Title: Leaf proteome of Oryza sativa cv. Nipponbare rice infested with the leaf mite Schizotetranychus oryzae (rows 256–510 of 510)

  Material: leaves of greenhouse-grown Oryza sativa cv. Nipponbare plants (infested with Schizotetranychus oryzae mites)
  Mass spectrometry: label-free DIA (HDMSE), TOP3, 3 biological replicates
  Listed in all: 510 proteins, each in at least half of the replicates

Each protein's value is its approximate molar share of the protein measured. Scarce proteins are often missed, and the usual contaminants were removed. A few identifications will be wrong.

Branched-chain amino acid aminotransferase-like (Os01g0238500): 0.083%; Peroxidase (Os04g0688300): 0.083%; Pyruvate kinase (Os04g0677500): 0.083%; 14-3-3-like protein GF14-D (GF14D): 0.082%; Os02g0753300 protein (Os02g0753300): 0.082%; Actin-7 (ACT7): 0.081%; DnaK-type molecular chaperone hsp70-rice (LOC_Os11g47760): 0.081%; Adenylate kinase 4 (ADK-B): 0.079%; Probable L-ascorbate peroxidase 4, peroxisomal (APX4): 0.079%; Calreticulin (CRO1): 0.077%; 2-hydroxyacyl-CoA lyase (Os01g0505400): 0.077%; Nucleoside diphosphate kinase (Os12g0548300): 0.076%; Non-specific lipid-transfer protein (LOC_Os12g02330): 0.075%; Os01g0711400 protein (Os01g0711400): 0.075%; Alpha-mannosidase (Os11g0525600): 0.075%; Os01g0805300 protein (Os01g0805300): 0.073%; Os08g0347500 protein (Os08g0347500): 0.072%; Tubulin beta-3 chain (TUBB3): 0.072%; Os08g0234000 protein (Os08g0234000): 0.072%; Os03g0840200 protein (LOC_Os03g62370): 0.072%; Eukaryotic aspartyl protease family protein, expressed (LOC_Os10g39260): 0.072%; OSJNBb0039L24.13 protein (Os04g0533300): 0.071%; Os07g0516200 protein (Os07g0516200): 0.07%.
Bowman-Birk type proteinase inhibitor A (pinA): 0.07%; Probable cinnamyl alcohol dehydrogenase 8C (CAD8C): 0.069%; Os01g0382400 protein (Os01g0382400): 0.069%; Os04g0538100 protein (Os04g0538100): 0.069%; Os01g0104400 protein (Os01g0104400): 0.069%; Os02g0168800 protein (Os02g0168800): 0.068%; Fiber protein Fb19, putative, expressed (LOC_Os12g36640): 0.068%; Aconitate hydratase (LOC_Os03g04410): 0.068%; Os03g0452300 protein (LOC_Os03g34040): 0.067%; Harpin binding protein 1, putative, expressed (LOC_Os11g38260): 0.067%; CBS domain containing protein-like (Os09g0115500): 0.067%; Os07g0171100 protein (Os07g0171100): 0.067%; Actin-depolymerizing factor 4 (ADF4): 0.065%; Glutathione peroxidase (Os06g0185900): 0.065%; Probable methylenetetrahydrofolate reductase (NADH) (Os03g0815200): 0.065%; 60S ribosomal protein L13 (LOC_Os03g37970): 0.065%; Peroxiredoxin-2E-1, chloroplastic (PRXIIE-1): 0.065%; Glutamate-1-semialdehyde 2,1-aminomutase, chloroplastic (GSA): 0.065%; Heat shock 70 kDa protein BIP1 (BIP1): 0.064%; ATP synthase (Os02g0131300): 0.064%; Puromycin-sensitive aminopeptidase (Os08g0562700): 0.064%; Non-specific lipid-transfer protein 2B (LTP2-B): 0.064%; Tubulin alpha-1 chain (TUBA1): 0.064%.
Non-specific lipid transfer protein-like 1 (LTPL1): 0.064%; 60S ribosomal protein L17 (LOC_Os03g04590): 0.063%; Caffeoyl-CoA O-methyltransferase (COA1): 0.063%; Peroxidase (prx27): 0.063%; 40S ribosomal protein S9, putative, expressed (LOC_Os03g05980): 0.063%; Tubulin beta-1 chain (TUBB1): 0.062%; Succinate--CoA ligase [ADP-forming] subunit beta, mitochondrial (Os02g0621700): 0.061%; Monodehydroascorbate reductase 3, cytosolic (MDAR3): 0.061%; Probable glutathione S-transferase DHAR2, chloroplastic (DHAR2): 0.061%; Os12g0569300 protein (LOC_Os12g38150): 0.06%; Peptidylprolyl isomerase (Os08g0541400): 0.06%; 14-3-3-like protein GF14-E (GF14E): 0.06%; Os09g0529100 protein (Os09g0529100): 0.06%; Chaperone protein ClpC2, chloroplastic (CLPC2): 0.06%; Os08g0114300 protein (Os08g0114300): 0.058%; Aspartic proteinase (RAP): 0.058%; Peroxidase (Os01g0326000): 0.058%; Phosphoserine aminotransferase (LOC_Os03g06200): 0.058%; Os09g0482200 protein (Os09g0482200): 0.058%; Os12g0564400 protein (LOC_Os12g37710): 0.058%; Proteasome subunit beta type-2 (PBD1): 0.058%; Elongation factor P, putative, expressed (LOC_Os11g02450): 0.057%; Eukaryotic initiation factor 4A-3 (Os02g0146600): 0.057%.
Os03g0284400 protein (LOC_Os03g17580): 0.057%; Catalase isozyme B (CATB): 0.057%; 14-3-3-like protein GF14-A (GF14A): 0.056%; 3-ketoacyl-CoA thiolase-like protein (Os02g0817700): 0.056%; Inositol-1-monophosphatase (Os02g0169900): 0.056%; Peroxiredoxin-2F, mitochondrial (PRXIIF): 0.056%; Allene oxide cyclase, chloroplastic (AOC): 0.056%; Os02g0280500 protein (Os02g0280500): 0.055%; Os02g0704800 protein (Os02g0704800): 0.055%; Os06g0701100 protein (Os06g0701100): 0.054%; Chitinase 8 (Cht8): 0.054%; 70 kDa heat shock protein (LOC_Os03g16860): 0.054%; Fumarylacetoacetase (FAH): 0.053%; Os01g0946500 protein (Os01g0946500): 0.053%; Expressed protein (LOC_Os03g01030): 0.053%; UDP-glucose 6-dehydrogenase 5 (UGD5): 0.053%; Glutathione S-transferase, N-terminal domain containing protein, expressed (LOC_Os03g04260): 0.053%; Salt stress-induced protein (SALT): 0.052%; Ras-related protein RIC1 (RIC1): 0.052%; Os06g0716700 protein (Os06g0716700): 0.051%; Photosystem II D2 protein (psbD): 0.051%; D-3-phosphoglycerate dehydrogenase (Os04g0650800): 0.051%; Os02g0285300 protein (Os02g0285300): 0.051%.
Eukaryotic aspartyl protease family protein, expressed (LOC_Os12g39360): 0.051%; Photosystem II CP43 reaction center protein (psbC): 0.05%; Os08g0545200 protein (Os08g0545200): 0.05%; Nucleoside diphosphate kinase (Os05g0595400): 0.049%; Aspartate aminotransferase, cytoplasmic (Os01g0760600): 0.049%; Mitochondrial processing peptidase beta subunit, mitochondrial, putative, expressed (LOC_Os03g11410): 0.049%; Peroxidase (prx22): 0.049%; Os06g0594100 protein (Os06g0594100): 0.049%; Os01g0191200 protein (Os01g0191200): 0.049%; Polyprotein of EF-Ts, chloroplastic (PETs): 0.048%; Large ribosomal subunit protein bL12c (RPL12-2): 0.048%; Os01g0673600 protein (Os01g0673600): 0.048%; Cell division cycle protein 48, putative, expressed (LOC_Os03g05730): 0.048%; Peroxidase (prx29): 0.047%; UDP-glucose 6-dehydrogenase 3 (UGD3): 0.047%; Actin-3 (ACT3): 0.047%; Probable plastid-lipid-associated protein 3, chloroplastic (PAP3): 0.047%; Os12g0190200 protein (LOC_Os12g08830): 0.047%; Glucose-1-phosphate adenylyltransferase small subunit 2, chloroplastic/amyloplastic/cytosolic (AGPS2): 0.047%; Pyruvate dehydrogenase E1 component subunit beta (Os09g0509200): 0.046%; Thioredoxin X, chloroplastic (TRX-X): 0.046%; 60S ribosomal protein L27a-3, putative, expressed (LOC_Os03g29460): 0.046%; Probable NADPH:quinone oxidoreductase 1 (Os01g0953600): 0.045%.
Os03g0670700 protein (Os03g0670700): 0.045%; putative endo-1,31,4-beta-D-glucanase (Os05g0399100): 0.045%; GDP-mannose 3,5-epimerase 2 (GME-2): 0.045%; Os01g0228600 protein (Os01g0228600): 0.044%; Os09g0460400 protein (Os09g0460400): 0.044%; Glycosyltransferase (Os02g0589400): 0.044%; Probable glutathione S-transferase GSTU6 (GSTU6): 0.044%; Os06g0729650 protein (Os06g0729650): 0.043%; Os07g0468100 protein (Os07g0468100): 0.043%; 3-ketoacyl-CoA thiolase 2, peroxisomal, putative, expressed (LOC_Os10g31950): 0.042%; Os06g0136600 protein (Os06g0136600): 0.042%; Lactoylglutathione lyase (Os05g0230900): 0.042%; Os05g0150800 protein (Os05g0150800): 0.042%; Glucose-6-phosphate isomerase, cytosolic A (Os03g0776000): 0.042%; 33 kDa secretory protein, putative, expressed (LOC_Os03g16950): 0.041%; Os06g0632200 protein (Os06g0632200): 0.041%; Os07g0546000 protein (Os07g0546000): 0.04%; Peroxidase (prx86): 0.04%; Gamma hydroxybutyrate dehydrogenase-like protein (Os02g0562700): 0.04%; Xylose isomerase (Os07g0669100): 0.04%; Pyruvate dehydrogenase E1 component subunit alpha-1, mitochondrial (Os02g0739600): 0.04%; Ferredoxin--NADP reductase, embryo isozyme, chloroplastic (Os07g0147900): 0.04%; Os07g0162500 protein (Os07g0162500): 0.039%.
3-isopropylmalate dehydrogenase (Os03g0655700): 0.039%; Carboxypeptidase (Os05g0582800): 0.039%; Large ribosomal subunit protein uL14c (rpl14): 0.039%; Os05g0503300 protein (Os05g0503300): 0.038%; Elongation factor Tu (LOC_Os03g63410): 0.038%; Uroporphyrinogen decarboxylase 2, chloroplastic (Os03g0337600): 0.038%; Os11g0147800 protein (LOC_Os11g05050): 0.038%; Os08g0500700 protein (Os08g0500700): 0.037%; Os01g0868900 protein (Os01g0868900): 0.037%; Os04g0538166 protein (Os04g0538166): 0.037%; Os05g0157200 protein (Os05g0157200): 0.037%; Os03g0200500 protein (Os03g0200500): 0.037%; OSJNBa0070M12.12 protein (Os04g0687100): 0.037%; Peroxidase (prx15): 0.036%; Os04g0111225 protein (Os04g0111225): 0.036%; Expressed protein (LOC_Os03g60740): 0.036%; Os01g0682500 protein (Os01g0682500): 0.036%; OSJNBb0062H02.10 protein (Os04g0322100): 0.035%; Os04g0117800 protein (Os04g0117900): 0.035%; 4-hydroxy-3-methylbut-2-en-1-yl diphosphate synthase (ferredoxin), chloroplastic (ISPG): 0.035%; Aspartate-semialdehyde dehydrogenase family protein, expressed (LOC_Os03g55280): 0.035%; Large ribosomal subunit protein uL16c (rpl16): 0.034%; Os03g0311300 protein (Os03g0311300): 0.034%.
Os06g0232200 protein (Os06g0232200): 0.034%; Large ribosomal subunit protein uL2cz/uL2cy (rpl2-A): 0.034%; Small ribosomal subunit protein eS4 (RPS4): 0.034%; 2-C-methyl-D-erythritol 2,4-cyclodiphosphate synthase, chloroplastic (ISPF): 0.034%; 60S ribosomal protein L13a-2, putative, expressed (LOC_Os03g54890): 0.034%; Isocitrate dehydrogenase (OsIDHa): 0.034%; Malate dehydrogenase (Os08g0434300): 0.034%; Glyceraldehyde-3-phosphate dehydrogenase 3, cytosolic (GAPC3): 0.033%; Os12g0189300 protein (Os12g0189300): 0.033%; 3-oxoacyl-[acyl-carrier-protein] synthase (Os06g0196600): 0.033%; Os10g0492300 protein (Os10g0492300): 0.032%; Ferredoxin--nitrite reductase, chloroplastic (Os01g0357100): 0.032%; Peptidylprolyl isomerase (Os02g0117600): 0.032%; Os02g0162500 protein (Os02g0162500): 0.032%; Peroxidase (Os06g0306300): 0.031%; 60 kDa chaperonin beta subunit (Os02g0102900): 0.031%; Expressed protein (LOC_Os11g13750): 0.031%; Proteasome subunit alpha type-5 (PAE1): 0.031%; Chaperone protein ClpC1, chloroplastic (CLPC1): 0.03%; DEAD-box ATP-dependent RNA helicase 15 (AIP2): 0.03%; ATP-dependent zinc metalloprotease FTSH 1, chloroplastic (FTSH1): 0.03%; 50S ribosomal protein L4, chloroplast, putative, expressed (LOC_Os03g15870): 0.03%; Os04g0644400 protein (Os04g0644400): 0.03%.
Photosystem II CP47 reaction center protein (psbB): 0.029%; Os08g0487800 protein (Os08g0487800): 0.029%; Os05g0568900 protein (Os05g0568900): 0.029%; Cysteine synthase (Os04g0165700): 0.028%; Glucose-1-phosphate adenylyltransferase large subunit 1, chloroplastic/amyloplastic (AGPL1): 0.028%; Os12g0235800 protein (Os12g0235800): 0.028%; Macrophage migration inhibitory factor family protein, expressed (LOC_Os11g01600): 0.028%; ATP synthase subunit b, chloroplastic (atpF): 0.028%; Os04g0610800 protein (Os04g0610800): 0.028%; OSJNBb0004G23.6 protein (Os04g0105700): 0.026%; Lactoylglutathione lyase (Os05g0295800): 0.026%; Delta-aminolevulinic acid dehydratase, chloroplastic (HEMB): 0.025%; Nuclear transport factor 2 (NTF2): 0.025%; Os05g0429400 protein (Os05g0429400): 0.025%; Probable cinnamyl alcohol dehydrogenase 8B (CAD8B): 0.025%; Os09g0446800 protein (Os09g0446800): 0.025%; Phenylalanine ammonia-lyase (ZB8): 0.025%; Glucose-1-phosphate adenylyltransferase small subunit 1, chloroplastic/amyloplastic (AGPS1): 0.025%; Probable aquaporin PIP1-2 (PIP1-2): 0.023%; Os07g0413800 protein (Os07g0413800): 0.023%; Sucrose-phosphatase 2 (SPP2): 0.023%; Phenylalanine ammonia-lyase (Os12g0520200): 0.023%; Chalcone synthase 1 (CHS1): 0.023%.
Os02g0234500 protein (Os02g0234500): 0.022%; Citrate synthase (Os02g0194100): 0.022%; Os04g0409200 protein (Os04g0409200): 0.022%; Acyl transferase 9 (AT9): 0.022%; Os03g0859600 protein (Os03g0859700): 0.022%; Os09g0505700 protein (Os09g0505700): 0.022%; Os06g0264300 protein (Os06g0264300): 0.022%; Adenine phosphoribosyltransferase 1, putative, expressed (LOC_Os12g39860): 0.022%; Peptidylprolyl isomerase (Os01g0563000): 0.021%; Os02g0199900 protein (Os02g0199900): 0.021%; Os02g0831800 protein (Os02g0831800): 0.021%; UDP-arabinopyranose mutase 3 (UAM3): 0.021%; ATP-citrate synthase beta chain protein 1 (ACLB-1): 0.02%; 60S ribosomal protein L6 (Os02g0591700): 0.02%; Os01g0143800 protein (Os01g0143800): 0.019%; Photosystem I P700 chlorophyll a apoprotein A2 (psaB): 0.018%; OSJNBa0011F23.7 protein (Os04g0658300): 0.017%; Os11g0708500 protein (LOC_Os11g48080): 0.016%; Os09g0249700 protein (Os09g0249700): 0.016%; Os03g0255100 protein (Os03g0255100): 0.016%; Os10g0442600 protein (Os10g0442600): 0.016%; Glucose-6-phosphate isomerase, cytosolic B (Os06g0256500): 0.016%; Heat shock cognate 70 kDa protein 2, putative, expressed (LOC_Os03g60620): 0.016%.
Tubulin beta-7 chain (TUBB7): 0.015%; 1-deoxy-D-xylulose 5-phosphate reductoisomerase, chloroplastic (DXR): 0.015%; Os06g0214850 protein (Os06g0214850): 0.015%; Peroxidase (Os01g0326300): 0.014%; Os03g0122200 protein (Os03g0122200): 0.014%; Os07g0162400 protein (Os07g0162400): 0.014%; Os02g0244700 protein (Os02g0244700): 0.013%; Protochlorophyllide reductase B, chloroplastic (PORB): 0.013%; Small ribosomal subunit protein RACK1y (RACK1B): 0.013%; 14-3-3-like protein GF14-B (GF14B): 0.013%; Alpha-1,4 glucan phosphorylase (Os01g0851700): 0.012%; NAD(P)H-quinone oxidoreductase subunit J, chloroplastic (ndhJ): 0.012%; Peroxidase (prx41): 0.012%; Cysteine synthase (RCS3): 0.011%; Os03g0859600 protein (Os03g0859600): 0.011%; Os07g0630800 protein (Os07g0630800): 0.011%; Heat shock cognate 70 kDa protein, putative, expressed (LOC_Os03g16920): 0.011%; Glutamine synthetase cytosolic isozyme 1-2 (GLN1-2): 0.011%; Tubulin beta-8 chain (TUBB8): 0.0087%; NADP-dependent malic enzyme, chloroplastic (ME6): 0.0084%; OSJNBa0072D08.7 protein (Os04g0266900): 0.008%; S-adenosylmethionine synthase 3 (METK3): 0.0066%; Os01g0208700 protein (Os01g0208700): 0.0053%.
Peroxidase 2 (PRX112): 0.0043%; UTP--glucose-1-phosphate uridylyltransferase (Os02g0117700): 0.0035%.